## Homo sapiens Midasin (MDN1) [Q9NU22] (entries 1 to 244 of 732)

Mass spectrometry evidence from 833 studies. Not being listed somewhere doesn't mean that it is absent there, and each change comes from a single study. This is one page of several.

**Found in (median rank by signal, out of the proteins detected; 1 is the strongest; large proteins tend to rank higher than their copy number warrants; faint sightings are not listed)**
* SEM cells | no. 44 of 8100 (1 study)
* D283 Med cells | no. 56 of 9600 (1 study)
* embryonic stem cells | no. 68 of 7100 (6 studies, 22 to 2600)
* embryoid bodies | no. 91 of 7200 (1 study)
* testis | no. 98 of 5700 (1 study)
* OCI-Ly1 cells | no. 120 of 7900 (1 study)
* TEX cells | no. 110 of 6800 (1 study)
* NALM-6 cells | no. 140 of 8100 (1 study)
* stem cell-derived cerebral organoids | no. 120 of 5600 (1 study)
* iPS cells | no. 94 of 3400 (5 studies, 75 to 1300)
* JJN-3 cells | no. 160 of 8400 (1 study)
* naive pluripotent stem cells | no. 120 of 4300 (1 study)
* NCI-H1568 cells | no. 160 of 7200 (1 study)
* RC-K8 cells | no. 180 of 7800 (1 study)
* NCI-H929 cells | no. 190 of 8500 (1 study)
* KBM-7 cells | no. 200 of 7500 (1 study)
* GP2d cells | no. 220 of 6200 (1 study)
* SNU-C5 cells (Homo sapiens with Escherichia coli) | no. 340 of 9100 (1 study)
* SK-BR-3 cells | no. 270 of 5600 (1 study)
* T2 cells | no. 260 of 4700 (1 study)
* NT2-D1 cells | no. 270 of 4800 (1 study)
* SNU-C5 cells | no. 350 of 8000 (1 study)
* SU.86.86 cells | no. 360 of 7900 (1 study)
* cultured breast cell line | no. 340 of 6900 (1 study)
* giant cell tumor of bone cells | no. 340 of 7000 (1 study)
* LM2 cells | no. 370 of 7400 (1 study)
* MDA-MB-231-LM2 cells | no. 320 of 5600 (1 study)
* Huh7 cells (Homo sapiens with MERS coronavirus) | no. 360 of 6900 (1 study)
* KM12L4a cells | no. 340 of 5600 (1 study)
* thyroid | no. 200 of 1900 (1 study)
* THP-1 macrophages (Homo sapiens with Vaccinia virus) | no. 400 of 7200 (1 study)
* osteosarcoma cells | no. 400 of 7100 (1 study)
* 293T cells (Homo sapiens with Severe acute respiratory syndrome coronavirus 2) | no. 420 of 7600 (1 study)
* lymph node | no. 220 of 2000 (1 study)
* KYSE-270 cells | no. 450 of 8300 (1 study)
* Ewing sarcoma xenograft tumors (Homo sapiens with Mus musculus) | no. 390 of 5600 (1 study)
* HFFF2 cells (Homo sapiens with Human betaherpesvirus 5) | no. 440 of 6800 (1 study)
* MEL202 R625G-DEG cells | no. 480 of 7900 (1 study)
* Huh7 cells (Homo sapiens with Severe acute respiratory syndrome coronavirus 2) | no. 490 of 7600 (1 study)
* fibroblasts (Homo sapiens with Human betaherpesvirus 5) | no. 470 of 6900 (1 study)
* T-ALL cells | no. 520 of 7500 (1 study)
* GSC456 glioblastoma stem cells | no. 510 of 7000 (1 study)
* SNU-423 cells | no. 510 of 6600 (1 study)
* induced pluripotent stem cells | no. 530 of 7000 (20 studies, middle half 200 to 830)
* iPSC-derived cardiac cells | no. 560 of 6800 (1 study)
* HT-1080 cells | no. 610 of 8200 (3 studies, 560 to 2800)
* VM-Cub-1 cells | no. 330 of 2400 (1 study)
* A673 cells | no. 530 of 5900 (2 studies, 220 to 840)
* LS180 cells | no. 730 of 11000 (1 study)
* K029A cells | no. 570 of 6600 (1 study)
* Hep3B2.1-7 cells | no. 580 of 6600 (1 study)
* KCNR cells | no. 670 of 8700 (1 study)
* Mast97 cells | no. 700 of 8700 (1 study)
* bone marrow mesenchymal stem cells | no. 640 of 7100 (1 study)
* H9 embryonic stem cells | no. 520 of 4600 (1 study)
* MAST109 cells | no. 730 of 8700 (1 study)
* Huh7 cells (Homo sapiens with SARS coronavirus) | no. 630 of 6500 (1 study)
* ChiPS4 cells | no. 490 of 3900 (1 study)
* SK-N-BE(2) cells (Homo sapiens with Human alphaherpesvirus 3) | no. 600 of 5600 (1 study)
* TIG-3 cells | no. 660 of 6700 (1 study)
* Expi293F cells | no. 480 of 3400 (1 study)
* iPSC-derived neural cells | no. 770 of 8300 (1 study)
* KG-1 cells | no. 660 of 6000 (1 study)
* HFFF-TERT fibroblasts (Homo sapiens with Human betaherpesvirus 5) | no. 720 of 7000 (2 studies, 620 to 810)
* U1 cells (Homo sapiens with Human immunodeficiency virus 1) | no. 690 of 6400 (1 study)
* cervical squamous cell carcinoma cells | no. 680 of 6300 (1 study)
* HCCLM3 cells | no. 660 of 5800 (1 study)
* hTERT RPE-1 cells | no. 780 of 7800 (2 studies, 450 to 1100)
* PLB-985 cells | no. 680 of 5900 (1 study)
* T-REx-293 cells | no. 750 of 7100 (2 studies, 660 to 840)
* MDA-MB-468 cells | no. 750 of 6700 (3 studies, 260 to 870)
* 293T cells | no. 670 of 5400 (2 studies, 420 to 920)
* A549 cells (Homo sapiens with Human adenovirus C serotype 5) | no. 690 of 5600 (1 study)
* 1BR3-hTERT cells | no. 790 of 7400 (1 study)
* SK-MEL-28 cells | no. 960 of 11000 (1 study)
* SET-2 cells | no. 720 of 5900 (1 study)
* renal proximal tubular epithelial cells (Homo sapiens with BK polyomavirus) | no. 820 of 7500 (1 study)
* renal proximal tubular epithelial cells | no. 820 of 7500 (1 study)
* OCI-AML2 cells | no. 690 of 5200 (2 studies, 680 to 710)
* foreskin fibroblasts | no. 820 of 7200 (1 study)
* trophectoderm-like cells | no. 920 of 8600 (1 study)
* HEL92.1.7 cells | no. 760 of 5800 (1 study)
* 1321N1 cells | no. 1000 of 11000 (1 study)
* acute myeloid leukemia cells | no. 670 of 4300 (1 study)
* 2102Ep cells | no. 580 of 3200 (1 study)
* ovarian clear cell carcinoma cells | no. 810 of 6100 (1 study)
* SUM159PT cells | no. 810 of 6000 (4 studies, 280 to 1900)
* 1411H cells | no. 480 of 2100 (1 study)
* BT-20 cells | no. 960 of 8100 (1 study)
* JSQ-3 cells | no. 610 of 3300 (1 study)
* cultured cancer cells | no. 980 of 8300 (1 study)
* A549 cells (Homo sapiens with Influenza B virus) | no. 790 of 5300 (1 study)
* EOL-1 cells | no. 830 of 5900 (1 study)
* cancer cell lines | no. 910 of 6900 (2 studies, 510 to 1300)
* SaOS-2 cells | no. 800 of 5400 (2 studies, 740 to 870)
* HL-60 cells | no. 740 of 4600 (4 studies, 380 to 2200)
* SIG-M5 cells | no. 840 of 5800 (1 study)
* Kasumi-1 cells | no. 740 of 4500 (3 studies, 590 to 1100)
* Flp-In T-REx 293 cells | no. 1000 of 8300 (1 study)
* HD-MB03 cells | no. 740 of 4300 (2 studies, 640 to 830)
* OVCAR-8 cells | no. 890 of 6300 (2 studies, 110 to 1700)
* SKM-1 cells | no. 870 of 6000 (1 study)
* MM6 cells | no. 880 of 5900 (1 study)
* UT-7 cells | no. 880 of 5900 (1 study)
* Calu-3 cells (Homo sapiens with Severe acute respiratory syndrome coronavirus 2) | no. 990 of 7400 (3 studies, 390 to 3300)
* RS4;11 cells | no. 880 of 5800 (1 study)
* N/TERT-1 keratinocytes | no. 980 of 6900 (1 study)
* COR-L24 cells | no. 1100 of 8500 (1 study)
* UM-UC-3 cells | no. 760 of 4100 (2 studies, 700 to 820)
* iPSC-derived midbrain progenitor cells | no. 980 of 6700 (1 study)
* HEK293T cells (Homo sapiens with Severe acute respiratory syndrome coronavirus 2) | no. 870 of 5200 (1 study)
* A549-ACE2 cells | no. 920 of 5700 (3 studies, 790 to 3300)
* Flp-In 293 cells | no. 1100 of 7700 (1 study)
* 451Lu cells | no. 770 of 4000 (1 study)
* kidney tubular epithelial cells | no. 1200 of 9200 (1 study)
* NB1 cells | no. 1100 of 8300 (2 studies, 130 to 2100)
* A549-ACE2 cells (Homo sapiens with Severe acute respiratory syndrome coronavirus 2) | no. 930 of 5700 (3 studies, 810 to 3300)
* fibroblasts (Homo sapiens with human cytomegalovirus) | no. 1000 of 6600 (1 study)
* KG-1a cells | no. 980 of 6000 (1 study)
* RH36 cells | no. 820 of 4300 (1 study)
* OCI-AML5 cells | no. 970 of 5900 (1 study)
* meibomian gland carcinoma cells | no. 780 of 3800 (1 study)
* A1847 cells | no. 840 of 4400 (1 study)
* RKO cells | no. 1000 of 6500 (6 studies, 100 to 1700)
* ML-2 cells | no. 980 of 5800 (1 study)
* hESC-derived organoids | no. 1100 of 7200 (1 study)
* PL-21 cells | no. 1000 of 5700 (1 study)
* osteoblasts | no. 1100 of 7100 (1 study)
* Mono-Mac-6 cells | no. 1100 of 6000 (1 study)
* BT-549 cells | no. 1200 of 7200 (2 studies, 1100 to 1200)
* JeKo-1 cells | no. 1000 of 5500 (1 study)
* PSN1 cells | no. 1300 of 8900 (1 study)
* iPSC-derived neuronal cells | no. 1200 of 7600 (1 study)
* BE(2)-C cells | no. 1000 of 5400 (2 studies, 230 to 1800)
* SCaBER cells | no. 1000 of 5400 (1 study)
* iPSC-derived cardiomyocyte differentiation culture | no. 930 of 4400 (1 study)
* iPSC-derived cardiomyocytes | no. 1100 of 6200 (3 studies, 1100 to 1500)
* fibroblasts | no. 1200 of 6800 (5 studies, 580 to 3100)
* urothelial cells (Homo sapiens with BK polyomavirus) | no. 1200 of 7500 (1 study)
* LUHMES cells | no. 980 of 4700 (2 studies)
* Caco-2 cells | no. 1000 of 5200 (5 studies, 460 to 3000)
* urothelial cells | no. 1300 of 7500 (1 study)
* U937 cells | no. 1100 of 5800 (5 studies, 120 to 1700)
* HEK293T cells | no. 1100 of 5600 (39 studies, middle half 560 to 1500)
* OV231 cells | no. 1300 of 7200 (1 study)
* fibroblasts (Homo sapiens with Murine respirovirus) | no. 1300 of 7300 (1 study)
* SH-SY5Y cells | no. 1300 of 7500 (13 studies, middle half 790 to 2400)
* Caco-2 cells (Homo sapiens with Severe acute respiratory syndrome coronavirus 2) | no. 1100 of 5100 (4 studies, 490 to 1800)
* NT2 cells | no. 1200 of 6100 (2 studies, 1100 to 1300)
* MUTZ-3 cells | no. 1000 of 4200 (1 study)
* WaGa cells (Homo sapiens with Merkel cell polyomavirus) | no. 1000 of 4200 (1 study)
* lymphoma cell lines | no. 1500 of 9100 (1 study)
* TT cells | no. 1400 of 8100 (1 study)
* Ewing sarcoma cells | no. 1300 of 7300 (1 study)
* low-grade serous ovarian cancer cells | no. 920 of 3400 (1 study)
* OPM-2 cells | no. 1400 of 8100 (1 study)
* ARPE-19 cells | no. 1300 of 6600 (2 studies, 900 to 1700)
* WM239A cells | no. 1400 of 7200 (1 study)
* LNCaP AI cells | no. 1300 of 6700 (1 study)
* SW1463 cells | no. 1500 of 8600 (1 study)
* Merkel cell carcinoma xenograft tumor (Homo sapiens with Mus musculus) | no. 1700 of 11000 (1 study)
* HaCaT cells | no. 1500 of 8400 (3 studies, 1100 to 2900)
* SD-1 cells | no. 1200 of 5700 (1 study)
* tumor pericytes | no. 1200 of 5600 (1 study)
* ME-1 cells | no. 1200 of 5800 (1 study)
* HEK293 cells | no. 1300 of 6000 (44 studies, middle half 700 to 1800)
* LP-1 cells | no. 1500 of 8100 (1 study)
* MKL-1 cells (Homo sapiens with Merkel cell polyomavirus) | no. 1100 of 3900 (1 study)
* EA.hy926 cells | no. 1500 of 7900 (2 studies, 1300 to 1700)
* Jurkat cells | no. 1400 of 6500 (15 studies, middle half 1000 to 2000)
* MIA PaCa-2 cells | no. 1300 of 6100 (8 studies, middle half 390 to 2300)
* HFFF2 cells | no. 1400 of 6700 (1 study)
* OE19 cells | no. 980 of 3200 (1 study)
* HAP1 cells | no. 1400 of 7000 (12 studies, middle half 220 to 2000)
* pluripotent stem cells | no. 1300 of 5600 (1 study)
* H460 cells | no. 1200 of 4800 (2 studies, 570 to 1800)
* HPAC cells | no. 1400 of 6100 (1 study)
* UPMD2 cells | no. 990 of 3200 (1 study)
* RD cells | no. 1600 of 7700 (2 studies, 920 to 2200)
* mesangial cells | no. 1500 of 6800 (1 study)
* CD34+ hematopoietic stem/progenitor cells | no. 1500 of 7000 (1 study)
* CHP-212 cells | no. 780 of 1900 (1 study)
* OE33 cells | no. 1200 of 4600 (2 studies, 950 to 1500)
* MEG-01 cells | no. 1600 of 7300 (2 studies, 1500 to 1600)
* adrenal gland | no. 1500 of 6900 (2 studies, 320 to 2700)
* induced neurons | no. 1400 of 5900 (5 studies, 1300 to 3100)
* CHME3 cells | no. 1200 of 3800 (1 study)
* soleus muscle | no. 1400 of 5800 (1 study)
* neuroblastoma cells | no. 990 of 2700 (2 studies, 800 to 1200)
* MelJuSo cells | no. 1600 of 6700 (1 study)
* HaCaT cells (Homo sapiens with Human alphaherpesvirus 1) | no. 1500 of 5800 (1 study)
* gastric cancer cell lines | no. 1700 of 7500 (1 study)
* GAMG cells | no. 1600 of 7000 (2 studies, 1600 to 1700)
* MO3.13 cells | no. 1100 of 3200 (1 study)
* glioma stem cells | no. 1800 of 8500 (2 studies, 310 to 3400)
* PEO1 cells | no. 1600 of 6300 (1 study)
* peripheral blood AML blasts | no. 1500 of 5500 (1 study)
* A549-hACE2 cells (Homo sapiens with Severe acute respiratory syndrome coronavirus 2) | no. 1700 of 6700 (1 study)
* OVCAR-3 cells | no. 1900 of 8700 (2 studies, 1300 to 2500)
* Burkitt lymphoma tumor | no. 1400 of 4900 (1 study)
* A2780 cells | no. 1700 of 7300 (3 studies, 1300 to 2700)
* Ishikawa cells | no. 1700 of 6800 (1 study)
* HCT116 cells | no. 1500 of 5600 (30 studies, middle half 900 to 2200)
* MCF7 and T47D cells | no. 1800 of 7400 (1 study)
* MOLT-4 cells | no. 1500 of 5600 (2 studies, 1200 to 1800)
* dermal microvascular endothelial cells | no. 1700 of 6700 (2 studies, 550 to 2800)
* lentoid bodies | no. 1900 of 8700 (1 study)
* U2OS cells | no. 1700 of 6400 (15 studies, middle half 500 to 2400)
* mesenchymal stem cells | no. 1700 of 6900 (2 studies, 730 to 2700)
* 92-1 cells | no. 1100 of 2900 (1 study)
* peripheral blood leukemia cells | no. 1600 of 5600 (3 studies, 1600 to 1800)
* HEL cells | no. 1600 of 5500 (1 study)
* A549-hACE2 cells | no. 1700 of 6700 (1 study)
* CD8+ CAR-T cells | no. 1700 of 6400 (1 study)
* SKOV3-IP1 cells | no. 1700 of 6300 (1 study)
* HUVEC-CS cells | no. 1700 of 5900 (1 study)
* PeTa cells | no. 1300 of 3700 (1 study)
* HFFF-TERT fibroblasts | no. 1800 of 6900 (2 studies, 1400 to 2200)
* T24 cells | no. 1900 of 7700 (2 studies, 670 to 3100)
* colorectal cancer organoids | no. 1700 of 6300 (2 studies, 840 to 2600)
* H1299 cells | no. 1900 of 7300 (3 studies, 970 to 4300)
* iPSC-derived cardioids | no. 1500 of 4600 (1 study)
* differentiated neural progenitor cells | no. 1700 of 5900 (1 study)
* HT-29 cells | no. 1900 of 7100 (6 studies, 330 to 2800)
* NCI-H292 cells | no. 1700 of 6000 (1 study)
* K562 cells | no. 1700 of 6100 (21 studies, middle half 260 to 2000)
* HFFF-TERT fibroblasts (Homo sapiens with Vaccinia virus) | no. 1900 of 6900 (2 studies, 1300 to 2400)
* MOLM-13 cells | no. 1600 of 4800 (4 studies, 830 to 2300)
* P12-ICHIKAWA cells | no. 1300 of 3300 (1 study)
* THP-1 cells | no. 1600 of 5100 (15 studies, middle half 910 to 1900)
* HEK293 Flp-In cells | no. 2100 of 8400 (1 study)
* proximal tubular epithelial cells | no. 1800 of 6400 (1 study)
* CD4+ T cells | no. 2000 of 7700 (2 studies, 1300 to 2700)
* pancreatic cancer cells | no. 1800 of 6300 (3 studies, 560 to 2000)
* AML cells | no. 1700 of 5700 (3 studies, 58 to 3000)
* 143B cells | no. 1600 of 4500 (1 study)
* IMR-32 cells | no. 1300 of 3200 (1 study)
* T47D cells | no. 1800 of 5900 (3 studies, 430 to 3100)
* umbilical vein endothelial cells | no. 1700 of 5400 (3 studies, 1400 to 2600)
* NB4 cells | no. 1600 of 4900 (2 studies, 890 to 2400)
* SW480 and SW620 cells | no. 1400 of 3700 (1 study)
* A549 cells (Homo sapiens with Influenza A virus) | no. 2000 of 7100 (4 studies, 540 to 4100)
* SK-N-BE(2) cells | no. 1900 of 6600 (2 studies, 490 to 3400)
* medulloblastoma | no. 2100 of 7700 (2 studies, 1300 to 2800)